**TXN2 (Thioredoxin, mitochondrial) in Homo sapiens (entries 1 to 295 of 590)**

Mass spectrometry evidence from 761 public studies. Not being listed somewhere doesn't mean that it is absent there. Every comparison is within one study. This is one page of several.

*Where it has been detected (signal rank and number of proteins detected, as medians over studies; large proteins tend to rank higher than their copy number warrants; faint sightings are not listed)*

- blastocyst: #200 of 5800 (1 study)
- AMO-1 cells: #370 of 5300 (1 study)
- 2-cell embryo: #480 of 6100 (1 study)
- germinal vesicle oocytes: #490 of 6000 (1 study)
- HK-2 cells: #450 of 4600 (2 studies, 360 to 540)
- SK-BR-3 cells: #600 of 5600 (3 studies, 600 to 3700)
- neural progenitor cells: #750 of 7300 (3 studies, 730 to 3300)
- myocardium: #840 of 6000 (1 study)
- H1975 cells: #600 of 3000 (1 study)
- MDA-MB-415 cells: #700 of 4000 (1 study)
- jejunal enterocytes: #900 of 6200 (1 study)
- SCC-25 cells: #710 of 3300 (1 study)
- HMC3 cells: #1100 of 8100 (2 studies, 790 to 1400)
- HMEC-1 cells: #720 of 3300 (1 study)
- OV231 cells: #1100 of 7200 (1 study)
- BeWo b30 cells: #820 of 4000 (1 study)
- induced neurons: #1100 of 6700 (2 studies, 620 to 1500)
- OMM2.5 cells: #770 of 3400 (1 study)
- monocyte-derived mature dendritic cells (Homo sapiens with Human alphaherpesvirus 1): #870 of 3900 (1 study)
- left ventricle: #990 of 5000 (5 studies, 690 to 1500)
- HCC1937 cells: #910 of 4100 (1 study)
- BT12 cells: #710 of 2400 (1 study)
- glioblastoma primary cells: #820 of 3200 (1 study)
- mature monocyte-derived dendritic cells (Homo sapiens with human herpesvirus 1): #900 of 3800 (1 study)
- Huh7 xenograft tumor (Homo sapiens with Mus musculus): #980 of 4400 (1 study)
- right atrial appendage: #930 of 3900 (1 study)
- monocyte-derived mature dendritic cells: #920 of 3900 (1 study)
- lymphoma cell lines: #1400 of 9100 (1 study)
- 451Lu cells: #940 of 4000 (1 study)
- monocyte-derived mature dendritic cells (Homo sapiens with Human alphaherpesvirus 2): #940 of 3900 (1 study)
- urinary bladder: #1000 of 4600 (1 study)
- mature monocyte-derived dendritic cells: #940 of 3800 (1 study)
- amniotic fluid cells: #790 of 2700 (1 study)
- mobilized peripheral blood CD34+ cells: #1400 of 8300 (1 study)
- Flp-In 293 cells: #1400 of 7700 (1 study)
- left ventricle myocardium: #650 of 1700 (2 studies, 350 to 950)
- SK-N-BE(2)-C cells: #1100 of 4700 (1 study)
- mature monocyte-derived dendritic cells (Homo sapiens with human herpesvirus 2): #980 of 3800 (1 study)
- HepaRG cells: #780 of 2400 (1 study)
- N/TERT-1 keratinocytes: #1300 of 6900 (1 study)
- BEAS-2B cells: #850 of 2600 (1 study)
- OV81.2 cells: #1400 of 7200 (1 study)
- pheochromocytoma cells: #1000 of 3600 (1 study)
- kidney tubulointerstitium: #1400 of 6800 (1 study)
- patient-derived glioblastoma cells: #1100 of 4100 (1 study)
- COR-L24 cells: #1600 of 8500 (1 study)
- LGG275 astrocytoma cells: #1300 of 5300 (1 study)
- stem cell-derived cerebral organoids: #1300 of 5600 (1 study)
- jejunal mucosa: #1400 of 6400 (1 study)
- skin tumor: #1400 of 6500 (1 study)
- iPSC-derived macrophages: #1400 of 6100 (2 studies, 740 to 2000)
- retina: #1100 of 4100 (2 studies, 520 to 1800)
- right ventricle myocardium: #930 of 2600 (1 study)
- H460 cells: #990 of 3000 (1 study)
- leukemic stem/progenitor cells: #1600 of 7800 (1 study)
- iPSC-derived cardiomyocytes: #1500 of 6200 (5 studies, 770 to 3200)
- epithelial cells: #1000 of 2900 (1 study)
- adrenal medulla: #920 of 2400 (1 study)
- cardiac organoids: #1400 of 5200 (2 studies, 1200 to 1500)
- fibroblasts: #1500 of 6200 (2 studies, 1400 to 1600)
- type 1 skeletal muscle fibers: #830 of 1900 (1 study)
- KYSE-270 cells: #1700 of 8300 (1 study)
- heart left ventricle: #1400 of 5500 (3 studies, 990 to 1800)
- skeletal muscle fibers: #860 of 2000 (3 studies, 530 to 1300)
- SET-2 cells: #1500 of 5900 (1 study)
- intestine: #900 of 2200 (1 study)
- HEK293T cells (Homo sapiens with Severe acute respiratory syndrome coronavirus 2): #1400 of 5200 (1 study)
- BJ fibroblasts: #990 of 2500 (1 study)
- left atrium: #1400 of 5300 (1 study)
- PEO1 cells: #1600 of 6300 (1 study)
- H1944 cells: #1100 of 2700 (1 study)
- NLF cells: #1200 of 3600 (1 study)
- NBL-S cells: #1300 of 3900 (1 study)
- SaOS-2 cells: #1500 of 5400 (2 studies, 1200 to 1900)
- alveolar type 2 epithelial cells: #1100 of 2600 (1 study)
- Huh7 cells (Homo sapiens with Severe acute respiratory syndrome coronavirus 2): #1600 of 5900 (2 studies, 980 to 2200)
- skeletal muscle: #970 of 2100 (9 studies, middle half 430 to 1900)
- right atrium: #1500 of 5200 (2 studies, 1300 to 1700)
- HSC-6 cells: #1200 of 3200 (1 study)
- thyroid gland: #1300 of 4000 (1 study)
- cultured adipocytes: #1600 of 6000 (1 study)
- MEG-01 cells: #1800 of 7300 (2 studies, 1700 to 2000)
- valve interstitial cells: #1900 of 7600 (1 study)
- A549-ACE2 cells (Homo sapiens with Severe acute respiratory syndrome-related coronavirus): #1600 of 5700 (1 study)
- BT40 cells: #1500 of 4600 (1 study)
- HGEK-16 gingival keratinocytes (Homo sapiens with Aggregatibacter aphrophilus with Aggregatibacter actinomycetemcomitans): #1300 of 3300 (1 study)
- iPSC-derived microglia: #1200 of 3100 (3 studies, 800 to 2300)
- frontal cortex: #1300 of 3300 (3 studies, 1000 to 2200)
- pluripotent stem cells: #1600 of 5600 (1 study)
- HFFF-TERT fibroblasts (Homo sapiens with human cytomegalovirus): #1700 of 5800 (1 study)
- granulosa cells: #1400 of 4000 (2 studies, 1100 to 1600)
- T-ALL cells: #1900 of 7500 (1 study)
- acute myeloid leukemia cells: #1500 of 4300 (1 study)
- MM.1S cells: #1800 of 6400 (6 studies, 760 to 2700)
- type 2 skeletal muscle fibers: #970 of 1900 (1 study)
- dermal fibroblasts: #1600 of 5000 (5 studies, 920 to 2900)
- A549-ACE2 cells (Homo sapiens with Severe acute respiratory syndrome coronavirus 2): #1700 of 5400 (2 studies, 1500 to 1800)
- OVCAR-8 cells: #1800 of 6300 (2 studies, 1600 to 2100)
- UM-UC-3 cells: #1600 of 5200 (1 study)
- SW620 cells: #1900 of 6500 (3 studies, 1400 to 2800)
- Merkel cell carcinoma xenograft tumor (Homo sapiens with Mus musculus): #2400 of 11000 (1 study)
- memory T cells: #1700 of 5500 (1 study)
- HGEK-16 gingival keratinocytes: #1300 of 3100 (1 study)
- jejunal enteroids: #1900 of 6700 (1 study)
- HGEK-16 gingival keratinocytes (Homo sapiens with Aggregatibacter aphrophilus): #1400 of 3300 (1 study)
- iPSC-derived neural cells: #2200 of 8300 (1 study)
- SF188 cells: #1300 of 2800 (1 study)
- lung microvascular endothelial cells: #1600 of 4600 (1 study)
- hepatocytes: #1500 of 3800 (6 studies, 800 to 1900)
- RKO cells: #2000 of 6600 (4 studies, 740 to 3200)
- SU.86.86 cells: #2200 of 7900 (1 study)
- high-grade glioma: #1600 of 4600 (1 study)
- OCI-AML2 cells: #1600 of 4400 (2 studies, 950 to 2300)
- diffuse intrinsic pontine glioma cells: #1400 of 3300 (1 study)
- meibomian gland carcinoma cells: #1500 of 3800 (1 study)
- adipocytes: #1500 of 3700 (2 studies, 960 to 2100)
- kidney organoids: #1500 of 3800 (2 studies, 1100 to 2000)
- RPMI-8226 cells: #2000 of 6200 (2 studies, 1100 to 2800)
- OMM2.3 cells: #1400 of 3300 (1 study)
- hepatocyte spheroids: #1400 of 3200 (3 studies, 1100 to 1500)
- HEK293T cells: #1900 of 5800 (29 studies, middle half 1300 to 2700)
- 22Rv1 cells: #1800 of 5100 (7 studies, 480 to 2400)
- visceral adipose tissue: #1000 of 1600 (1 study)
- A549-ACE2 cells: #1800 of 5400 (2 studies, 1800 to 1900)
- T47D cells: #1500 of 3800 (7 studies, 510 to 3700)
- HMy2.C1R cells: #2200 of 7700 (1 study)
- iPSC-derived myoblasts: #1900 of 5700 (1 study)
- THP-1 cells (Homo sapiens with Mycobacterium marinum): #1400 of 3100 (1 study)
- LP-1 cells: #2300 of 8100 (1 study)
- kidney: #1400 of 3000 (5 studies, 1100 to 2700)
- HGEK-16 gingival keratinocytes (Homo sapiens with Aggregatibacter actinomycetemcomitans): #1500 of 3300 (1 study)
- colorectal cancer organoids: #2000 of 6200 (3 studies, 1500 to 2300)
- OCI-AML5 cells: #2000 of 5900 (1 study)
- placental villi (Homo sapiens with Zika virus): #1500 of 3200 (1 study)
- subcutaneous adipose tissue: #1000 of 1600 (1 study)
- BE(2)-C cells: #2200 of 7400 (1 study)
- pluripotent stem cell-derived neurons: #1700 of 4100 (1 study)
- SW48 cells: #1500 of 3400 (1 study)
- 293T cells (Homo sapiens with Severe acute respiratory syndrome coronavirus 2): #2300 of 7600 (1 study)
- WM239A cells: #2200 of 7200 (1 study)
- 293T cells: #1900 of 5400 (2 studies, 1700 to 2200)
- TT cells: #2400 of 8100 (1 study)
- JJN-3 cells: #2400 of 8400 (1 study)
- LNCaP cells: #1800 of 4900 (6 studies, 1100 to 3700)
- U-87 MG cells: #2300 of 7900 (2 studies, 1600 to 3100)
- NCI-H1975 cells: #2400 of 7900 (1 study)
- MelJuSo cells: #2200 of 6700 (1 study)
- THP-1 cells (Homo sapiens with Semliki Forest virus): #1900 of 4900 (1 study)
- cerebral organoids: #2100 of 6100 (5 studies, 1000 to 4400)
- HEL92.1.7 cells: #2000 of 5800 (1 study)
- hTERT RPE-1 cells: #2300 of 7100 (1 study)
- SK-N-SH cells (Homo sapiens with West Nile virus): #1500 of 3200 (1 study)
- LM3 cells: #1900 of 5300 (1 study)
- air-liquid interface bronchial epithelial cultures (Homo sapiens with Rhinovirus C): #1200 of 1900 (1 study)
- SIG-M5 cells: #2000 of 5800 (1 study)
- head and neck squamous cell carcinoma tumor: #2600 of 9200 (1 study)
- RPE1 cells: #1700 of 3800 (2 studies, 1400 to 1900)
- muscle-tendon tissue: #1500 of 3000 (1 study)
- SK-N-SH cells (Homo sapiens with Severe acute respiratory syndrome coronavirus 2): #1800 of 4600 (1 study)
- IMR-32 cells: #1500 of 3200 (1 study)
- SK-N-SH cells: #1600 of 3300 (1 study)
- THP-1 macrophages (Homo sapiens with Vaccinia virus): #2300 of 7200 (1 study)
- cultured breast cell line: #2300 of 6900 (1 study)
- gastric cancer cell lines: #2400 of 7500 (1 study)
- MV4-11 cells: #2100 of 6000 (3 studies, 1100 to 2600)
- liver: #1900 of 4800 (15 studies, middle half 1700 to 2500)
- anus: #1400 of 2600 (1 study)
- Caki-2 cells: #1600 of 3300 (1 study)
- endothelial colony forming cells: #2500 of 8300 (1 study)
- dental pulp stem cells: #1800 of 4400 (1 study)
- OCI-AML3 cells: #1800 of 4300 (3 studies, 1300 to 2500)
- monocytes: #1700 of 3900 (1 study)
- Ramos cells: #2100 of 5500 (4 studies, 1000 to 3200)
- primary hepatocytes: #1600 of 3300 (2 studies, 1100 to 2100)
- melanoma cells: #2400 of 7400 (1 study)
- cerebellum: #1600 of 3100 (2 studies, 1500 to 1600)
- PL-21 cells: #2100 of 5700 (1 study)
- cardiac endothelial cells: #2600 of 8400 (1 study)
- HEK293 cells: #2300 of 6500 (32 studies, middle half 1800 to 3400)
- skin-derived mast cells: #1800 of 4100 (1 study)
- PLB-985 cells: #2200 of 5900 (1 study)
- HPAC cells: #2200 of 6100 (1 study)
- MOLM-13 cells: #2200 of 5800 (3 studies, 1200 to 3100)
- IMR-90 cells: #2500 of 7500 (1 study)
- ovarian tumor: #2500 of 7700 (2 studies, 2000 to 3000)
- CuFi-5 cells: #1700 of 3700 (1 study)
- monocyte-derived macrophages: #2000 of 5000 (6 studies, 780 to 3600)
- peripheral blood leukemia cells: #2200 of 5600 (3 studies, 2000 to 2500)
- cerebral cortex: #2200 of 5600 (3 studies, 1500 to 3600)
- umbilical vein endothelial cells: #2100 of 5500 (4 studies, 1300 to 3100)
- DLD-1 cells: #1800 of 3800 (5 studies, 1300 to 3700)
- HepG2 cells: #2300 of 6200 (17 studies, middle half 1700 to 3200)
- kidney endothelial cells: #2700 of 8500 (1 study)
- heart: #1900 of 4300 (2 studies, 1800 to 2100)
- H441 cells: #2500 of 7600 (3 studies, 1700 to 5000)
- hippocampal graft (Homo sapiens with Mus musculus): #2600 of 7600 (1 study)
- T-REx-293 cells: #2800 of 8900 (1 study)
- HT-1080 cells: #2400 of 6600 (4 studies, 1900 to 2900)
- BT-20 cells: #2300 of 6000 (2 studies, 920 to 3600)
- mesenchymal stem cells: #2300 of 6300 (3 studies, 2000 to 3100)
- naive pluripotent stem cells: #1900 of 4300 (1 study)
- SNU-C5 cells (Homo sapiens with Escherichia coli): #2800 of 9100 (1 study)
- A375 cells: #2300 of 6000 (11 studies, middle half 2000 to 3300)
- A375R cells: #2200 of 5600 (1 study)
- colorectal tumor: #1900 of 4000 (3 studies, 1700 to 2500)
- pelvis: #2200 of 5400 (1 study)
- BLM cells: #2600 of 7700 (1 study)
- HT-29 cells: #2800 of 9100 (3 studies, 2100 to 5200)
- naive T cells: #2200 of 5400 (1 study)
- HAP1 cells: #2500 of 7000 (9 studies, middle half 1400 to 3500)
- Expi293F cells: #1700 of 3400 (1 study)
- AGS cells: #2200 of 5300 (3 studies, 2100 to 3500)
- iPSC-derived midbrain dopaminergic neurons: #2400 of 6800 (2 studies, 2400 to 2500)
- cardiac microtissues: #1600 of 2800 (1 study)
- tumor pericytes: #2200 of 5600 (1 study)
- synovial fibroblasts: #2300 of 6000 (1 study)
- UT-7 cells: #2300 of 5900 (1 study)
- AC16 cells: #2400 of 6500 (2 studies, 2300 to 2600)
- AML cells: #2300 of 6000 (3 studies, 1100 to 3200)
- SK-N-SH cells (Homo sapiens with Japanese encephalitis virus): #1700 of 3200 (1 study)
- SNU-C5 cells: #2700 of 8000 (1 study)
- SKM-1 cells: #2400 of 6000 (1 study)
- kidney tubular epithelial cells: #2900 of 9200 (1 study)
- lung endothelial cells: #2800 of 8500 (1 study)
- induced pluripotent stem cells: #2700 of 7800 (9 studies, middle half 2200 to 4000)
- NB4 cells: #2200 of 4900 (2 studies, 1800 to 2600)
- U2OS cells: #2500 of 6500 (12 studies, middle half 1600 to 3200)
- A-498 cells: #2300 of 5300 (2 studies, 2000 to 2600)
- RC-K8 cells: #2700 of 7800 (1 study)
- epidermis of skin equivalent: #1900 of 3700 (1 study)
- colon mucosa: #2000 of 4000 (2 studies, 1600 to 2300)
- MCF7 cells: #2100 of 4600 (18 studies, middle half 1100 to 3100)
- dorsolateral prefrontal cortex: #1700 of 2800 (1 study)
- HEK293 Flp-In cells: #2900 of 8400 (1 study)
- prostate: #1600 of 2500 (3 studies, 1400 to 3600)
- BxPC-3 cells: #1800 of 3400 (2 studies)
- NCI-H2030 cells: #2500 of 6500 (2 studies, 2000 to 3100)
- LS180 cells: #3300 of 11000 (1 study)
- pancreatic tumor: #2900 of 8200 (2 studies, 2800 to 3000)
- LPS141 cells: #2900 of 8200 (1 study)
- telencephalic organoids: #2500 of 5900 (1 study)
- aortic endothelial cells: #2500 of 6100 (2 studies, 2000 to 3000)
- peripheral blood AML blasts: #2400 of 5500 (1 study)
- HPAF-II cells: #2300 of 4900 (1 study)
- SW480 cells: #3000 of 8500 (3 studies, 2000 to 4000)
- blood outgrowth endothelial cells: #3000 of 8300 (1 study)
- KG-1 cells: #2500 of 6000 (1 study)
- kidney cortex: #2600 of 6200 (1 study)
- liver endothelial cells: #3000 of 8400 (1 study)
- ERα-CALUX cells: #2200 of 4700 (1 study)
- CD34+ bone marrow cells: #2100 of 4100 (1 study)
- prostate cancer cells: #3000 of 8400 (2 studies, 2900 to 3200)
- glioblastoma cells: #2700 of 6800 (4 studies, 1400 to 4200)
- lung tumor: #2700 of 6600 (3 studies, 2300 to 4300)
- aortic valve: #2000 of 3800 (1 study)
- DKFZ-BT66 cells: #2500 of 5700 (1 study)
- Calu-3 cells: #2900 of 7400 (2 studies, 1600 to 4100)
- Jurkat cells: #2600 of 6300 (12 studies, middle half 1600 to 3000)
- DAOY cells: #2600 of 5900 (2 studies, 2400 to 2700)
- vertebra: #2500 of 5700 (1 study)
- enteroids: #2600 of 6300 (1 study)
- SK-MEL-147 cells: #3000 of 8000 (1 study)
- HPNE cells: #2300 of 4900 (1 study)
- OPM-2 cells: #3000 of 8100 (1 study)
- HL-60 cells: #2500 of 5700 (3 studies, 2200 to 3400)
- hippocampus: #2200 of 4100 (2 studies, 1900 to 2400)
- hepatic stellate cells: #2700 of 6400 (1 study)
- bone marrow mesenchymal stromal cells: #2600 of 5800 (1 study)
- ACHN cells: #2000 of 3400 (1 study)
- SCaBER cells: #2500 of 5400 (1 study)
- RS4;11 cells: #2600 of 5800 (1 study)
- LUHMES cells: #2300 of 4700 (2 studies, 860 to 3800)
- bronchial epithelial cells (Homo sapiens with Severe acute respiratory syndrome coronavirus 2): #2500 of 5400 (1 study)
- A431 cells: #3000 of 7900 (3 studies, 1400 to 3500)
- A431/CCKBR cells: #2000 of 3500 (1 study)
- LS174T cells: #2300 of 4700 (2 studies, 1700 to 3000)
- ML-2 cells: #2600 of 5800 (1 study)
- brain endothelial cells: #3100 of 8500 (1 study)
- organotypic epidermis: #2800 of 6700 (1 study)
- MDA-MB-231 cells: #2300 of 4700 (13 studies, middle half 1600 to 2900)
- ME-1 cells: #2600 of 5800 (1 study)
- medulloblastoma: #2900 of 7200 (1 study)
- premotor cortex: #2100 of 3700 (1 study)
- KG-1a cells: #2600 of 6000 (1 study)
- coronary artery endothelial cells: #2000 of 3400 (2 studies, 700 to 3300)
- MM6 cells: #2600 of 5900 (1 study)
- SK-OV-3 cells: #1900 of 2900 (1 study)
- BT-474 cells: #2700 of 6100 (3 studies, 2300 to 3000)
- bronchial epithelial cells: #2500 of 5500 (1 study)
- Kasumi-1 cells: #2200 of 4200 (3 studies, 800 to 3000)
- SD-1 cells: #2600 of 5700 (1 study)
- ileum: #2100 of 3500 (1 study)
- PANC-1 cells: #2900 of 7200 (4 studies, 820 to 3900)
- EOL-1 cells: #2700 of 5900 (1 study)
- soleus muscle: #2400 of 4700 (2 studies, 2000 to 2700)